== TG 20:4_36:1 ==

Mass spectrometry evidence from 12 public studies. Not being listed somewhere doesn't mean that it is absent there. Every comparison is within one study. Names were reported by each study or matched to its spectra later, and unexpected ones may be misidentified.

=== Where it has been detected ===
• blood plasma (Homo sapiens)	3 studies
• liver (Mus musculus)	2 studies
• blood serum (Homo sapiens)	1 study
• umbilical cord blood plasma (Homo sapiens)	1 study
• MCF-7 cells (Homo sapiens)	1 study
• A549 cells (Homo sapiens)	1 study
• bone marrow-derived macrophages (Mus musculus)	1 study
• liver tumor (Mus musculus)	1 study
• white adipose tissue (Myotis lucifugus)	1 study

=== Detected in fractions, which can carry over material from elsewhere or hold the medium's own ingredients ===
• SH-SY5Y cells, endolysosomes (Homo sapiens)	1 study

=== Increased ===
• acetylated LDL preload vs untreated [bone marrow-derived macrophages from male C57BL/6J mice]: 11x (n=4)
• TLR3 ligand (48 h) vs untreated [bone marrow-derived macrophages from male C57BL/6J mice]: 18x (n=4)
• TLR4 ligand (48 h) vs untreated [bone marrow-derived macrophages from male C57BL/6J mice]: 46x (n=4)
• TLR3 ligand (48 h) vs no ligand, both preloaded with acetylated LDL [bone marrow-derived macrophages from male C57BL/6J mice]: 3.6x (n=4); this study has 2 more such comparisons
• TLR3 ligand (24 h) vs untreated [bone marrow-derived macrophages differentiated in culture from C57BL/6J mice]: 6.8x (n=4)
• TLR4 ligand (24 h) vs untreated [bone marrow-derived macrophages differentiated in culture from C57BL/6J mice]: 5.3x (n=4)
• TLR3 ligand (48 h) vs untreated [bone marrow-derived macrophages differentiated in culture from C57BL/6J mice]: 16x (n=4)
• TLR4 ligand (48 h) vs untreated [bone marrow-derived macrophages differentiated in culture from C57BL/6J mice]: 13x (n=4)
• TLR7 ligand (48 h) vs untreated [bone marrow-derived macrophages differentiated in culture from C57BL/6J mice]: 2.6x (n=4)
• TLR3 ligand (48 h) vs untreated, wild type [bone marrow-derived macrophages from C57BL/6J mice]: 14x (n=3)
• TLR4 ligand (48 h) vs untreated, wild type [bone marrow-derived macrophages from C57BL/6J mice]: 16x (n=4)
• TLR4 ligand (48 h) vs untreated, TRIF knockout [bone marrow-derived macrophages from C57BL/6J mice]: 3.1x (n=3)
• TLR3 ligand (48 h) vs untreated [bone marrow-derived macrophages from C57BL/6J mice]: 29x (n=4)
• TLR4 ligand (48 h) vs untreated [bone marrow-derived macrophages from C57BL/6J mice]: 15x (n=4)
• TLR7 ligand (48 h) vs untreated [bone marrow-derived macrophages from C57BL/6J mice]: 5.9x (n=4)
• TLR9 ligand (48 h) vs untreated [bone marrow-derived macrophages from C57BL/6J mice]: 2.3x (n=4)
• TLR4 ligand (48 h) vs untreated, in MyD88 knockout [bone marrow-derived macrophages from C57BL/6J mice]: 1.6x (n=4)
• interferon-gamma vs untreated [bone marrow-derived macrophages from C57BL/6J mice, wild-type]: 2.3x (n=4)
• TLR3 ligand vs untreated [bone marrow-derived macrophages from C57BL/6J mice, wild-type]: 14x (n=4)
• TLR4 ligand vs untreated [bone marrow-derived macrophages from C57BL/6J mice, wild-type]: 4.2x (n=4)
• TLR4 ligand plus interferon-gamma vs untreated [bone marrow-derived macrophages from C57BL/6J mice, wild-type]: 12x (n=4)
• TLR4 ligand plus interferon-gamma vs untreated, in IFNAR knockout cells [bone marrow-derived macrophages from C57BL/6J mice, IFNAR knockout]: 6.5x (n=4)
• high fat diet vs control diet, both PBS injected [liver of adult male C57BL/6N mice]: 12x (n=4)
• tumor vs adjacent liver, high fat diet with diethylnitrosamine [hepatocellular carcinoma tumor tissue of adult male C57BL/6N mice vs liver of adult male C57BL/6N mice]: 2.7x (n=4)
• giredestrant (2 days) vs DMSO [human MCF-7 breast cancer cells]: 1.6x (n=4)
• giredestrant (7 days) vs DMSO [human MCF-7 breast cancer cells]: 3.9x (n=4)
• giredestrant (14 days) vs DMSO [human MCF-7 breast cancer cells]: 2.5x (n=4)
• giredestrant (1 nM, 7 days) vs DMSO [human MCF-7 breast cancer cells]: 4.1x (n=4)
• palbociclib (200 nM, 7 days) vs DMSO [human MCF-7 breast cancer cells]: 3.1x (n=4)
• giredestrant plus palbociclib (7 days) vs DMSO [human MCF-7 breast cancer cells]: 15x (n=4)
• giredestrant (1 nM, 7 days) vs DMSO [human T-47D breast cancer cells]: 2x (n=4)
• palbociclib (200 nM, 7 days) vs DMSO [human T-47D breast cancer cells]: 1.6x (n=4)
• giredestrant plus palbociclib (7 days) vs DMSO [human T-47D breast cancer cells]: 2.5x (n=4)

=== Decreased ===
• TLR2 ligand (48 h) vs untreated [bone marrow-derived macrophages from male C57BL/6J mice]: 2x (n=4)
• TLR9 ligand (48 h) vs untreated [bone marrow-derived macrophages from male C57BL/6J mice]: 2.3x (n=4)
• TLR4 ligand vs untreated, in IFNAR knockout cells [bone marrow-derived macrophages from C57BL/6J mice, IFNAR knockout]: 1.5x (n=4)